**YLR460C (Uncharacterized protein YLR460C) in Saccharomyces cerevisiae**

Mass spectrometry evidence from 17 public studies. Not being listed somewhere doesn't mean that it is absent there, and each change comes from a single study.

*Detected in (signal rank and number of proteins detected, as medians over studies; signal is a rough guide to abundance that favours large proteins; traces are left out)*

- cultured cells	no. 1300 of 3900 (16 studies, middle half 920 to 1900)

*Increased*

- soluble fraction of Saccharomyces cerevisiae cultures; 37 °C for 30 min then recovery at 25 °C vs 25 °C: 2.8× (n=3)
- soluble fraction of Saccharomyces cerevisiae cultures; 42 °C for 30 min then recovery at 25 °C vs 25 °C: 2.7× (n=3)
- Saccharomyces cerevisiae chemostat cultures at dilution rate 0.2 per hour; nitrogen limitation (C/N 30) vs carbon limitation: 8.8× (n=2)
- Saccharomyces cerevisiae chemostat cultures at dilution rate 0.2 per hour; nitrogen limitation (C/N 50) vs carbon limitation: 9.5× (n=2)
- Saccharomyces cerevisiae chemostat cultures at dilution rate 0.2 per hour; nitrogen limitation (C/N 115) vs carbon limitation: 6.1× (n=2)
- Saccharomyces cerevisiae W303-derived yeast cells; pho81 deletion vs wild type, both under phosphate starvation: 1.6× (n=3)
- Saccharomyces cerevisiae W303-derived yeast cells; atg13 pho81 double deletion vs wild type, both under phosphate starvation: 1.8× (n=3)
- Saccharomyces cerevisiae W303-derived yeast cells; atg13 deletion vs wild type, both under nitrogen starvation: 1.7× (n=3)
- Saccharomyces cerevisiae W303-derived yeast cells; atg13 pho81 double deletion vs wild type, both under nitrogen starvation: 1.8× (n=3)
- clarified lysate of Saccharomyces cerevisiae BY4742 cells from log-phase culture; desiccated and rehydrated soluble fraction vs total lysate: 1.9× (n=3)

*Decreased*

- soluble fraction of Saccharomyces cerevisiae cultures; 46 °C for 10 min vs 25 °C: 2.5× (n=3)
- soluble fraction of Saccharomyces cerevisiae cultures; 46 °C for 30 min vs 25 °C: quantified only in 25 °C (n=3)
- Saccharomyces cerevisiae cells; 2 h recovery vs YPE growth, wild type: 1.6× (n=3)
- Saccharomyces cerevisiae cells; ethanol vs glucose as carbon source, wild type: quantified only in WT glucose (n=4)